# Arpin – Arpin, Mus musculus

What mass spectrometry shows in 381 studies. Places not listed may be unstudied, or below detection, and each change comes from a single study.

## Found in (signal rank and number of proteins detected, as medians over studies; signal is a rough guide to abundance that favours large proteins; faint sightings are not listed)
* cancer-associated fibroblasts; no. 490 of 5500 (1 study)
* adipose tissue; no. 890 of 6500 (1 study)
* Renca cells; no. 370 of 920 (1 study)
* intestine; no. 1100 of 7600 (3 studies, 910 to 1200)
* glomeruli; no. 1400 of 9700 (1 study)
* primary myoblasts; no. 1100 of 6000 (1 study)
* tenocytes; no. 1200 of 6200 (1 study)
* pancreatic islets; no. 1300 of 7200 (4 studies, 1200 to 2700)
* small cell lung cancer cells; no. 1200 of 5700 (1 study)
* Paneth cells; no. 1100 of 4600 (1 study)
* Paneth cells (Mus musculus with Salmonella enterica); no. 1100 of 4600 (1 study)
* nucleus pulposus; no. 1000 of 4300 (1 study)
* MEF cells; no. 1200 of 5100 (1 study)
* AML12 cells; no. 1300 of 5800 (2 studies, 1100 to 1400)
* intestinal epithelial cells; no. 1500 of 7300 (1 study)
* mast cells; no. 1400 of 6600 (1 study)
* intestinal crypts; no. 1100 of 4100 (1 study)
* large intestine; no. 1500 of 7300 (1 study)
* lung adenocarcinoma cells; no. 1300 of 5500 (1 study)
* colon (Mus musculus with Citrobacter rodentium); no. 1200 of 4700 (1 study)
* thoracic aorta; no. 1600 of 7900 (1 study)
* skin fibroblasts; no. 1300 of 5400 (1 study)
* pancreatic beta cells; no. 960 of 2700 (2 studies, 480 to 1400)
* hepatoma cells; no. 1700 of 8600 (1 study)
* renal proximal tubule cells; no. 850 of 2000 (1 study)
* C2C12 cells; no. 1500 of 6100 (2 studies, 930 to 2000)
* RAW264.7 cells; no. 1500 of 6200 (1 study)
* colon; no. 1400 of 4800 (7 studies, 920 to 2000)
* sciatic nerve; no. 1600 of 6400 (5 studies, 1500 to 1900)
* small intestine epithelium; no. 1300 of 4200 (2 studies, 1000 to 1600)
* colonic mucus; no. 800 of 1500 (1 study)
* jejunum; no. 1700 of 6700 (2 studies, 1300 to 2000)
* aorta; no. 1300 of 4000 (4 studies, 1100 to 1800)
* spinal cord stem cell cultures; no. 1500 of 4900 (1 study)
* lung; no. 1700 of 6300 (15 studies, middle half 1200 to 2200)
* paw skin; no. 1800 of 6900 (2 studies, 1600 to 2100)
* liver sinusoidal endothelial cells; no. 1800 of 6500 (1 study)
* hypothalamus; no. 1800 of 6200 (6 studies, 1100 to 3100)
* peripheral nerve; no. 1200 of 2900 (1 study)
* pancreatic cancer cells; no. 1900 of 7100 (1 study)
* pancreatic epithelial cells; no. 1700 of 5400 (1 study)
* stomach; no. 2000 of 7700 (3 studies, 1500 to 2200)
* pancreatic cancer organoids; no. 1700 of 5100 (1 study)
* dorsal root ganglion; no. 2200 of 8800 (2 studies, 1600 to 2800)
* neuroblastoma tumor; no. 2200 of 8200 (2 studies, 1500 to 2900)
* visceral adipose tissue; no. 1900 of 6300 (2 studies, 750 to 3000)
* small intestine; no. 2000 of 6900 (1 study)
* mammary tumor cells; no. 1200 of 2700 (1 study)
* muscle stem cells; no. 1800 of 5900 (2 studies, 1400 to 2300)
* C2C12 myoblasts; no. 1000 of 1700 (1 study)
* podocytes; no. 1800 of 5500 (2 studies, 1700 to 1900)
* LLC cells; no. 1800 of 5500 (1 study)
* forebrain excitatory neurons; no. 1700 of 4700 (1 study)
* kidney glomerulus; no. 2300 of 8800 (1 study)
* Hepa 1-6 cells; no. 2200 of 7800 (1 study)
* cerebellum; no. 1900 of 5500 (7 studies, 1200 to 2400)
* inhibitory forebrain neurons; no. 1600 of 3800 (1 study)
* subcutaneous adipose tissue; no. 2000 of 6200 (2 studies, 1000 to 3000)
* ML-1 cells; no. 2200 of 7000 (1 study)
* epididymal white adipose tissue; no. 2000 of 6200 (3 studies, 1600 to 3000)
* right ventricle; no. 1800 of 5000 (2 studies, 1200 to 2500)
* frontal cortex; no. 1700 of 4200 (1 study)
* embryonic fibroblasts; no. 1900 of 5500 (23 studies, middle half 1600 to 2600)
* CT26 cells; no. 1200 of 2100 (1 study)
* cardiac endothelial cells; no. 1300 of 2100 (1 study)
* alveolar type 2 cells; no. 1700 of 3700 (1 study)
* dentate gyrus; no. 1900 of 4700 (1 study)
* cortical astrocytes; no. 2200 of 6500 (1 study)
* astrocytes; no. 2300 of 6800 (2 studies, 2100 to 2400)
* cecum; no. 1800 of 4200 (1 study)
* NCU10K cells; no. 1700 of 3600 (1 study)
* colon epithelial cells; no. 2200 of 5800 (4 studies, 1800 to 3100)
* left ventricle; no. 2000 of 4900 (3 studies, 1100 to 2200)
* subcutaneous white adipose tissue; no. 2200 of 6100 (3 studies, 1900 to 2700)
* tendon; no. 1600 of 3000 (2 studies, 1300 to 1900)
* cardiac outflow tract; no. 2300 of 6200 (1 study)
* sublingual gland; no. 1800 of 3900 (1 study)
* hippocampus; no. 2100 of 5400 (20 studies, middle half 1700 to 2900)
* forebrain; no. 2500 of 7600 (1 study)
* spinal cord; no. 1700 of 3500 (3 studies, 1600 to 2200)
* gonadal adipose tissue; no. 2400 of 6400 (1 study)
* cerebrospinal fluid; no. 1600 of 2800 (1 study)
* C2C12 myotubes; no. 1800 of 3700 (2 studies, 1700 to 1900)
* calvarial osteoblasts; no. 2100 of 4800 (1 study)
* B16-F10 cells; no. 2500 of 7400 (1 study)
* olfactory bulb; no. 1800 of 3600 (1 study)
* Neuro-2a cells; no. 2500 of 6900 (3 studies, 2300 to 3300)
* MPC3 cells; no. 1500 of 2500 (1 study)
* E0771 cells; no. 2300 of 6000 (1 study)
* lens fiber cells; no. 1500 of 2300 (1 study)
* embryo head; no. 2600 of 7400 (1 study)
* ovary; no. 2500 of 6900 (2 studies, 1900 to 3200)
* CLU177 cells; no. 2000 of 4100 (1 study)
* heart; no. 2100 of 4700 (15 studies, middle half 1800 to 2500)
* skeletal muscle; no. 2200 of 5100 (4 studies, 1600 to 3100)
* thalamus; no. 2900 of 8800 (1 study)
* NSC-34 cells; no. 2500 of 6300 (1 study)
* glomerulus; no. 2000 of 4200 (5 studies, 820 to 2900)
* glomerular endothelial cells; no. 2000 of 4000 (1 study)
* bone marrow-derived macrophages; no. 2500 of 6300 (5 studies, 2100 to 4700)
* kidney tubules; no. 2500 of 6100 (2 studies, 2000 to 2900)
* lung fibroblasts; no. 2700 of 7100 (1 study)
* superior mesenteric artery; no. 1600 of 2400 (1 study)
* skin; no. 2400 of 5500 (2 studies, 1800 to 2900)
* retina; no. 2200 of 4600 (8 studies, middle half 1900 to 2200)
* thymus; no. 2800 of 7900 (2 studies, 2800 to 2900)
* pancreas; no. 2800 of 7400 (2 studies, 2500 to 3000)
* midbrain; no. 2300 of 5100 (1 study)
* left atrium; no. 2400 of 5500 (1 study)
* brain; no. 2500 of 5800 (30 studies, middle half 2100 to 2900)
* lung tumor; no. 2300 of 5000 (2 studies, 2000 to 2600)
* reprogrammed hepatocytes; no. 2000 of 3800 (1 study)
* heart left ventricle; no. 2100 of 4200 (3 studies, 1900 to 2300)
* distal colon; no. 2500 of 6000 (1 study)
* pericytes; no. 2300 of 5000 (1 study)
* ileum; no. 2500 of 6100 (1 study)
* right atrium; no. 2400 of 5500 (2 studies)
* aortic root; no. 1600 of 2400 (1 study)
* bEnd.3 cells; no. 2400 of 5300 (2 studies, 2100 to 2700)
* proximal colon; no. 2600 of 5900 (1 study)
* striatum; no. 2500 of 5400 (6 studies, 1900 to 3100)
* prostate; no. 1900 of 3100 (2 studies, 1800 to 2000)
* muscle-tendon junction; no. 2000 of 3400 (1 study)
* submandibular gland; no. 2100 of 3900 (1 study)
* intestinal organoids; no. 2500 of 5300 (2 studies, 2400 to 2600)
* neural stem cells; no. 2800 of 6500 (2 studies, 2400 to 3300)
* mesangial cells; no. 2100 of 3500 (1 study)
* gonadal white adipocytes; no. 3100 of 7600 (1 study)
* lens; no. 2000 of 3100 (2 studies, 1700 to 2200)
* kidney; no. 2900 of 6600 (13 studies, middle half 2300 to 3100)
* brainstem; no. 2500 of 5000 (2 studies, 2100 to 2900)
* iKras PDAC cells; no. 2500 of 5100 (1 study)
* cerebral cortex; no. 2900 of 6800 (7 studies, 1600 to 3600)
* primary hepatocytes; no. 2500 of 4900 (2 studies, 2200 to 2900)
* kidney medullary cells; no. 2300 of 4200 (1 study)
* osteoclasts; no. 2100 of 3500 (1 study)
* cortical thymic epithelial cells; no. 2000 of 2900 (1 study)
* MIN6 cells; no. 2700 of 5600 (2 studies, 1300 to 4200)
* nucleus accumbens; no. 2700 of 5400 (1 study)
* mIMCD-3 cells; no. 2600 of 5100 (2 studies, 2200 to 3000)
* prefrontal cortex; no. 2800 of 5700 (2 studies, 2500 to 3100)
* cortico-hippocampal neurons; no. 2300 of 3800 (1 study)
* brown adipose tissue; no. 2900 of 6000 (5 studies, 2100 to 3300)
* cortical neurons; no. 3100 of 6900 (3 studies, 1900 to 3200)
* NIH-3T3 cells; no. 2600 of 4900 (7 studies, 1400 to 3400)
* B16 cells; no. 2800 of 5600 (1 study)
* forepaw; no. 2200 of 3500 (1 study)
* cardiomyocytes; no. 2900 of 5800 (2 studies, 2200 to 3600)
* fibroblasts; no. 3000 of 6400 (2 studies, 2400 to 3700)
* Pfa1 cells; no. 2500 of 4100 (1 study)
* brain endothelial cells; no. 2900 of 5500 (3 studies, 2500 to 4200)
* liver endothelial cells; no. 2500 of 4100 (1 study)
* spleen; no. 3500 of 8100 (7 studies, 1900 to 4500)
* neocortex; no. 2800 of 5100 (1 study)
* colon epithelium (Mus musculus with Citrobacter rodentium); no. 3200 of 6300 (1 study)
* corpus callosum; no. 2900 of 5100 (2 studies, 2900 to 3000)
* cortex; no. 3000 of 5400 (2 studies, 2900 to 3200)
* MH22a cells; no. 3300 of 6300 (1 study)
* spinal cord neural stem cells; no. 3000 of 5400 (1 study)
* embryonic cerebral cortex; no. 3300 of 6200 (2 studies)
* soleus muscle; no. 2800 of 4500 (2 studies, 2800 to 2900)
* liver; no. 3200 of 5700 (42 studies, middle half 2700 to 3700)
* BV-2 cells; no. 3900 of 8100 (1 study)
* CD8+ T cells; no. 3800 of 7700 (2 studies, 3400 to 4100)
* diaphragm; no. 3500 of 6100 (1 study)
* somites; no. 3900 of 7500 (1 study)
* neural retina; no. 3600 of 6200 (2 studies, 3300 to 3800)
* testis; no. 4500 of 9600 (2 studies, 3900 to 5000)
* MutuDC cells; no. 3700 of 6400 (1 study)
* posterior presomitic mesoderm; no. 4000 of 7400 (1 study)
* hepatocytes; no. 4100 of 7600 (3 studies, 1500 to 5300)
* J774A.1 cells; no. 3700 of 5900 (1 study)
* retinal progenitor cells; no. 3300 of 4700 (1 study)
* anterior presomitic mesoderm; no. 4200 of 7500 (1 study)
* N9 microglia; no. 4100 of 6300 (1 study)
* head; no. 4000 of 5800 (1 study)
* peritoneal macrophages; no. 4500 of 6800 (1 study)
* cultured microglia; no. 4700 of 7000 (1 study)
* round spermatids; no. 4800 of 7000 (1 study)
* spinal cord macrophages; no. 5300 of 8400 (1 study)
* primary neurons; no. 5900 of 9200 (1 study)

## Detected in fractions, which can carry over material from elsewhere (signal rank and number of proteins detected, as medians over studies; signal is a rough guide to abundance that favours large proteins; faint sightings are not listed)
* MIN6 cells, culture medium; no. 160 of 1100 (1 study)
* retina photoreceptor segments, photoreceptor segments; no. 370 of 3000 (1 study)
* retina outer nuclear layer, outer nuclear layer; no. 380 of 3200 (1 study)
* astrocytes, culture medium; no. 950 of 3400 (1 study)
* MH-S cells, extracellular vesicles; no. 1200 of 4300 (1 study)
* C2C12 cells, cytoplasm; no. 1500 of 6900 (1 study)
* small intestinal epithelial cells, cytosol; no. 1300 of 4900 (1 study)
* hippocampus, cytosol; no. 2000 of 7800 (1 study)
* lung, nuclear extract; no. 2100 of 7400 (1 study)
* brain microvessels, microvascular fragments; no. 2400 of 9100 (1 study)
* cerebral cortex, cytosol; no. 2300 of 8200 (1 study)

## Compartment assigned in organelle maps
* cytoplasm (UniProt gives cell projection and lamellipodium); liver

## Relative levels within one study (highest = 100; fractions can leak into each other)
* brain 100, kidney 69, liver 42
* brain 100, kidney 80, liver 57
* large intestine 100, kidney 77, brain 72, stomach 62, down to spleen 22
* sciatic nerve 100, dorsal spinal cord 81, paw skin 70, dorsal root ganglion 46
* fractions of neural stem cells: cytosol 100, whole 63, nucleus 18

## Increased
* single pre-implantation mouse embryos | mTOR inhibitor (5 days) vs normal E4.5 | 1.7-fold (n=4)
* C2C12 mouse myotubes | sorafenib vs DMSO | 1.7-fold (n=3)
* mini-gut organoids grown from mouse Lgr5+ intestinal stem cells in Matrigel | differentiated enterocyte-like state (Wnt inhibition with IWP-2) vs crypt-like state (Wnt stimulation with CHIR99021) | 1.6-fold (n=3)
* mini-gut organoids grown in Matrigel from mouse Lgr5+ intestinal stem cells | differentiated (Wnt inhibition, IWP-2) vs crypt-like (Wnt stimulation, CHIR99021) | 1.6-fold (n=3)
* kidney of 21-month-old male C57BL/6J mice | young plasma sEV injection vs PBS injection | 1.3-fold (n=4)
* livers of adult female mice after 24 h fasting | hepatocyte Tsc1 knockout with RagA GTP vs wild type | 1.5-fold (n=4)
* cytoplasmic fraction of livers from 3-month-old C57BL/6 mice | hepatocyte-specific Atg7 knockout vs control | 2.1-fold
* cytoplasmic fraction of livers from 3-month-old C57BL/6 mice | hepatocyte Atg7 knockout with p62 S351A vs control | 1.8-fold
* liver of mice | high-fat diet vs normal chow diet | 1.6-fold (n=8)
* cultured primary mouse mast cells | IL-4 vs untreated | 1.5-fold (n=4)
* cultured primary mouse mast cells | IgE and IL-4 vs untreated | 1.6-fold (n=4)
* mouse MH22a hepatoma cells | tirapazamine-resistant subline (kept in 5 µM tirapazamine) vs parental line | 1.7-fold (n=3)
* SILAC heavy-labelled mouse MIN6 insulinoma cells | lean-mouse adipocyte EVs (ultracentrifugation) vs vehicle | 1.9-fold (n=4)
* SILAC heavy-labelled mouse MIN6 insulinoma cells | obese-mouse adipocyte EVs (ultracentrifugation) vs vehicle | 2-fold (n=4)

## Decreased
* EpCAM+ colonic epithelial cells sorted from distal colon of C57BL/6 mice | wild-type C. rodentium-attached cells (6 dpi) vs uninfected | 1.5-fold (n=3)
* EpCAM+ colonic epithelial cells sorted from distal colon of C57BL/6 mice | CRM12 C. rodentium-attached cells (6 dpi) vs uninfected | 1.8-fold (n=3)
* EpCAM+ colonic epithelial cells sorted from distal colon of C57BL/6 mice | C. rodentium-attached vs non-attached cells, CRM12 infection at 6 dpi | 1.5-fold (n=3)
* mouse embryonic fibroblasts and early iPSC colonies during reprogramming with Yamanaka factors | CYLD-deficient vs wild-type, day 3 of reprogramming | 3-fold (n=3)
* mouse embryonic fibroblasts and early iPSC colonies during reprogramming with Yamanaka factors | CYLD-deficient vs wild-type, day 4 of reprogramming | 2.7-fold (n=3)
* mouse E14Tg2a embryonic stem cells | serum/LIF steady state vs 2iL ground state | 1.7-fold (n=3)
* mouse E14Tg2a embryonic stem cells | epiblast-like stem cells (72 h) vs 2iL ground state | quantified only in 2iL ground state (n=3)
* mouse E14Tg2a embryonic stem cells | 2iL to serum/LIF for 1 day vs 2iL | quantified only in 2iL ground state (n=3)
* mouse E14Tg2a embryonic stem cells | 2iL to serum/LIF for 3 days vs 2iL | quantified only in 2iL ground state (n=3)
* mouse embryonic fibroblast (MEF) cells | osmotic stress (sucrose 450 mosm/L, 24 h) vs control medium, both mock transfected | 2-fold (n=5)
* mouse embryonic fibroblast (MEF) cells | osmotic stress (sucrose 450 mosm/L, 24 h) vs control medium, both Bpgm knockdown | 2.3-fold (n=5)
* MutuDC dendritic cell line from mouse | CpG vs mock | 1.7-fold (n=3)
* mouse NIH-3T3 fibroblasts | valinomycin vs vehicle | 2.1-fold (n=3)
* primary hepatocytes isolated from liver of adult male C57BL/6NTac mice and 2D-cultured vs liver of adult male C57BL/6NTac mice | 24 h 2D culture of primary hepatocytes vs whole liver | 2-fold (n=8)

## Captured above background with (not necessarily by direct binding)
* streptavidin pull-downs of biotinylated proteins from cortex of adult mice with astrocyte-specific AAV expression | astrocyte TurboID pull-down vs tdTomato control pull-down, both PBS-injected | 2.8-fold (n=3)
* streptavidin pull-downs from striatum of adult mice with APEX2 expressed in dopaminergic neurons | APEX2 labeling vs APEX2-negative control | quantified only in Str APEX2 (n=4)

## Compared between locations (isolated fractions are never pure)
* extracellular vesicles from mouse 4T1 breast cancer cells | MoVes vs small EVs | 1.9-fold higher (n=3)
* Mus musculus | dorsal spinal cord vs dorsal root ganglia | 1.8-fold higher (n=6)
* Mus musculus | kidney vs brain | 1.5-fold lower (n=2)
* Mus musculus nuclear extract | kidney vs liver, ZT4 | 3.8-fold higher (n=3)
* Mus musculus nuclear extract | kidney vs liver, ZT7 | 4.2-fold higher (n=3)
* Mus musculus | liver vs brain | 2.4-fold lower (n=2)
* Mus musculus | liver vs brain | 1.8-fold lower (n=2)
* Mus musculus nuclear extract | lung vs liver, ZT7 | 5.7-fold higher (n=3)
* mouse neural stem cells | nucleus vs whole cell input | 3.4-fold lower (n=4)
* mouse neural stem cells | nucleus vs cytosol | 5.7-fold lower (n=4)
* Mus musculus | pDC vs cDC1 | quantified only in cDC1 (n=4)